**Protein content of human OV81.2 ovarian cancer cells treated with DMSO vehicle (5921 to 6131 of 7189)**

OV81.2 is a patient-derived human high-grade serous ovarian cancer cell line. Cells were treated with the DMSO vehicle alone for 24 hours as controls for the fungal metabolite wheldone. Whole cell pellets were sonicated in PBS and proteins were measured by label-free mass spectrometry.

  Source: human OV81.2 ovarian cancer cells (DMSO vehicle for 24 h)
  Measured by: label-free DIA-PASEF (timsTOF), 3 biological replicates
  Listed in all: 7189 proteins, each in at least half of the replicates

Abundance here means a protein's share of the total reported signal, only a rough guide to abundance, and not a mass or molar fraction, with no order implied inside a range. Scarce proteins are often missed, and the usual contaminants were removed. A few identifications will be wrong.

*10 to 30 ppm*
gene	name
ABCA3	Phospholipid-transporting ATPase ABCA3
ACAD10	Acyl-CoA dehydrogenase family member 10
AGRN	Agrin
ANO10	Anoctamin-10
AP5S1	AP-5 complex subunit sigma-1
APPL2	DCC-interacting protein 13-beta
ARHGAP10	Rho GTPase-activating protein 10
ARHGAP21	Rho GTPase-activating protein 21
ARHGAP4	Rho GTPase-activating protein 4
ARK2N	Protein ARK2N
ARL2BP	ADP-ribosylation factor-like protein 2-binding protein
ARMC8	Armadillo repeat-containing protein 8
ATAD3C	ATPase family AAA domain-containing protein 3C
ATP6V0A4	V-type proton ATPase 116 kDa subunit a 4
AVEN	Cell death regulator Aven
BARGIN/SH3BP1	Bargin
BCL10	B-cell lymphoma/leukemia 10
BIN3	Bridging integrator 3
BLOC1S1	Biogenesis of lysosome-related organelles complex 1 subunit 1
BLOC1S3	Biogenesis of lysosome-related organelles complex 1 subunit 3
BMAL1	Basic helix-loop-helix ARNT-like protein 1
BRAF	Serine/threonine-protein kinase B-raf
BRD8	Bromodomain-containing protein 8
BRIP1	Fanconi anemia group J protein
C6orf120	UPF0669 protein C6orf120
CABIN1	Calcineurin-binding protein cabin-1
CCP110	Centriolar coiled-coil protein of 110 kDa
CD320	CD320 antigen
CD99	CD99 antigen
CDIPT	CDP-diacylglycerol--inositol 3-phosphatidyltransferase
CDT1	DNA replication factor Cdt1
CHKA	Choline kinase alpha
CINP	Cyclin-dependent kinase 2-interacting protein
COL4A2	Collagen alpha-2(IV) chain
COMMD6	COMM domain-containing protein 6
CRTC2	CREB-regulated transcription coactivator 2
CYP2S1	Cytochrome P450 2S1
DCAF12	DDB1- and CUL4-associated factor 12
DCAF5	DDB1- and CUL4-associated factor 5
DCP2	m7GpppN-mRNA hydrolase
DDX60	Probable ATP-dependent RNA helicase DDX60
DENND11	DENN domain-containing protein 11
DHX35	Probable ATP-dependent RNA helicase DHX35
DLGAP4	Disks large-associated protein 4
DMAC2L	ATP synthase subunit s, mitochondrial
DNAJC30	DnaJ homolog subfamily C member 30, mitochondrial
DNAJC6	Auxilin
DTWD1	tRNA-uridine aminocarboxypropyltransferase 1
DYM	Dymeclin
EIF2AK1	Eukaryotic translation initiation factor 2-alpha kinase 1
EMC9	ER membrane protein complex subunit 9
EPB41L4B	Band 4.1-like protein 4B
EPHA5	Ephrin type-A receptor 5
ERCC5	DNA excision repair protein ERCC-5
ERF	ETS domain-containing transcription factor ERF
ETS1	Protein C-ets-1
EVI5	Ecotropic viral integration site 5 protein homolog
EXO1	Exonuclease 1
EXT2	Exostosin-2
EXTL3	Exostosin-like 3
FAM174B	Membrane protein FAM174B
FCF1	rRNA-processing protein FCF1 homolog
FCHO2	F-BAR domain only protein 2
FCSK	L-fucose kinase
FN3KRP	Ketosamine-3-kinase
FRMD8	FERM domain-containing protein 8
FUNDC1	FUN14 domain-containing protein 1
FUT11	GDP-fucose protein O-fucosyltransferase 4
GID4	Glucose-induced degradation protein 4 homolog
GINS2	DNA replication complex GINS protein PSF2
GPRIN1	G protein-regulated inducer of neurite outgrowth 1
GPS2	G protein pathway suppressor 2
GSTM2	Glutathione S-transferase Mu 2
GTPBP8	GTP-binding protein 8
HERC5	E3 ISG15--protein ligase HERC5
ICAM1	Intercellular adhesion molecule 1
ID1	DNA-binding protein inhibitor ID-1
IFI16	Gamma-interferon-inducible protein 16
IFRD1	Interferon-related developmental regulator 1
INO80B	INO80 complex subunit B
INPP5A	Inositol polyphosphate-5-phosphatase A
INTS12	Integrator complex subunit 12
IRAK4	Interleukin-1 receptor-associated kinase 4
ITGA2	Integrin alpha-2
ITM2C	Integral membrane protein 2C
ITPRID2	Protein ITPRID2
JUP	Junction plakoglobin
KBTBD6	Kelch repeat and BTB domain-containing protein 6
KLF12	Krueppel-like factor 12
KMT2C	Histone-lysine N-methyltransferase 2C
LMO4	LIM domain transcription factor LMO4
LPCAT4	Lysophospholipid acyltransferase LPCAT4
LRCH1	Leucine-rich repeat and calponin homology domain-containing protein 1
LRIF1	Ligand-dependent nuclear receptor-interacting factor 1
LY75	Lymphocyte antigen 75
LYSMD2	LysM and putative peptidoglycan-binding domain-containing protein 2
MAN2B2	Epididymis-specific alpha-mannosidase
MAN2C1	Alpha-mannosidase 2C1
MAP7	Ensconsin
MCOLN1	Mucolipin-1
MEA1	Male-enhanced antigen 1
MEF2D	Myocyte-specific enhancer factor 2D
METTL15	12S rRNA N(4)-cytidine methyltransferase METTL15
MGAT5	Alpha-1,6-mannosylglycoprotein 6-beta-N-acetylglucosaminyltransferase A
MOCS3	Adenylyltransferase and sulfurtransferase MOCS3
MRC2	C-type mannose receptor 2
MRM2	rRNA methyltransferase 2, mitochondrial
MRPL33	Large ribosomal subunit protein bL33m
MRPL52	Large ribosomal subunit protein mL52
MTM1	Myotubularin
MTRES1	Mitochondrial transcription rescue factor 1
MYPN	Myopalladin
NANP	N-acylneuraminate-9-phosphatase
NCK2	Cytoplasmic protein NCK2
NDUFC1	NADH dehydrogenase [ubiquinone] 1 subunit C1, mitochondrial
NOCT	Nocturnin
NRBF2	Nuclear receptor-binding factor 2
NUDT8	Mitochondrial coenzyme A diphosphatase NUDT8
ORAI1	Calcium release-activated calcium channel protein 1
PARS2	Probable proline--tRNA ligase, mitochondrial
PCDH17	Protocadherin-17
PDCD7	Programmed cell death protein 7
PGM2L1	Glucose 1,6-bisphosphate synthase
PHF20L1	PHD finger protein 20-like protein 1
PHF8	Histone lysine demethylase PHF8
PHLDB1	Pleckstrin homology-like domain family B member 1
PIGG	GPI ethanolamine phosphate transferase 2, catalytic subunit
PIK3CB	Phosphatidylinositol 4,5-bisphosphate 3-kinase catalytic subunit beta isoform
PJA2	E3 ubiquitin-protein ligase Praja-2
PLEKHH3	Pleckstrin homology domain-containing family H member 3
PNMA1	Paraneoplastic antigen Ma1
R3HDM1	R3H domain-containing protein 1
RAB6B	Ras-related protein Rab-6B
RAD17	Cell cycle checkpoint protein RAD17
RAD9A	Cell cycle checkpoint control protein RAD9A
RASA2	Ras GTPase-activating protein 2
RBM41	RNA-binding protein 41
RCN3	Reticulocalbin-3
RECQL4	ATP-dependent DNA helicase Q4
REEP3	Receptor expression-enhancing protein 3
RETSAT	All-trans-retinol 13,14-reductase
RFX5	DNA-binding protein RFX5
RFXANK	DNA-binding protein RFXANK
RHBDD2	Rhomboid domain-containing protein 2
ROMO1	Reactive oxygen species modulator 1
RPP14	Ribonuclease P protein subunit p14
RPS6KA5	Ribosomal protein S6 kinase alpha-5
RREB1	Ras-responsive element-binding protein 1
RSAD1	Radical S-adenosyl methionine domain-containing protein 1, mitochondrial
RUNX2	Runt-related transcription factor 2
RYBP	RING1 and YY1-binding protein
SEC14L2	SEC14-like protein 2
SELENOO	Protein adenylyltransferase SelO, mitochondrial
SEPHS2	Selenide, water dikinase 2
SGK1	Serine/threonine-protein kinase Sgk1
SH3PXD2B	SH3 and PX domain-containing protein 2B
SIRT2	NAD-dependent protein deacetylase sirtuin-2
SLC26A2	Sulfate transporter
SLC27A6	Long-chain fatty acid transport protein 6
SLC35A1	CMP-sialic acid transporter
SLC38A9	Neutral amino acid transporter 9
SLC39A7	Zinc transporter SLC39A7
SLC52A2	Solute carrier family 52, riboflavin transporter, member 2
SLC67A1	Solute carrier family 67 member A1
SLC6A6	Sodium- and chloride-dependent taurine transporter
SNX30	Sorting nexin-30
SNX7	Sorting nexin-7
SPATA33	Spermatogenesis-associated protein 33
SPHK1	Sphingosine kinase 1
SPHK2	Sphingosine kinase 2
SPOP	Speckle-type POZ protein
SPRY2	Protein sprouty homolog 2
SPTB	Spectrin beta chain, erythrocytic
STARD7	StAR-related lipid transfer protein 7, mitochondrial
STAU2	Double-stranded RNA-binding protein Staufen homolog 2
STK11	Serine/threonine-protein kinase STK11
STX8	Syntaxin-8
TADA3	Transcriptional adapter 3
TAOK3	Serine/threonine-protein kinase TAO3
TBC1D23	TBC1 domain family member 23
TBC1D25	TBC1 domain family member 25
TCAF2	TRPM8 channel-associated factor 2
TEPSIN	AP-4 complex accessory subunit Tepsin
TJP3	Tight junction protein ZO-3
TLR3	Toll-like receptor 3
TMEM222	Transmembrane protein 222
TMEM263	Transmembrane protein 263
TMEM267	Transmembrane protein 267
TMEM35B	Transmembrane protein 35B
TMUB2	Transmembrane and ubiquitin-like domain-containing protein 2
TOM1L2	TOM1-like protein 2
TPRG1L	Tumor protein p63-regulated gene 1-like protein
TRIM55	Tripartite motif-containing protein 55
TSC2	Tuberin
TSEN15	tRNA-splicing endonuclease subunit Sen15
TTF1	Transcription termination factor 1
UGCG	Ceramide glucosyltransferase
UNC93B1	Protein unc-93 homolog B1
USF1	Upstream stimulatory factor 1
UTP23	rRNA-processing protein UTP23 homolog
VGLL4	Transcription cofactor vestigial-like protein 4
VKORC1	Vitamin K epoxide reductase complex subunit 1
YEATS2	YEATS domain-containing protein 2
ZBED1	E3 SUMO-protein ligase ZBED1
ZCCHC17	Zinc finger CCHC domain-containing protein 17
ZCCHC4	rRNA N(6)-adenosine-methyltransferase ZCCHC4
ZFTRAF1	Zinc finger TRAF-type-containing protein 1
ZNF106	Zinc finger protein 106
ZNF143	Zinc finger protein 143
ZNF277	Zinc finger protein 277
ZNF668	Zinc finger protein 668